**BT_0245, ATP-dependent exonuclease sbcC, Bacteroides thetaiotaomicron**

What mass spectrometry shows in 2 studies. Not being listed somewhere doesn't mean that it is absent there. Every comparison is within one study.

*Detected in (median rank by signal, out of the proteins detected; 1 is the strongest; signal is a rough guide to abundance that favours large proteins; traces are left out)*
cultured cells	rank 880 of 2000 (1 study)
cultured cells (Bacteroides thetaiotaomicron with Agathobacter rectalis)	rank 1000 of 2000 (1 study)

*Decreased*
egg-white protein vs yeast protein as sole carbon source [Bacteroides thetaiotaomicron VPI-5482 cultures in minimal medium]: 2.1x (n=4)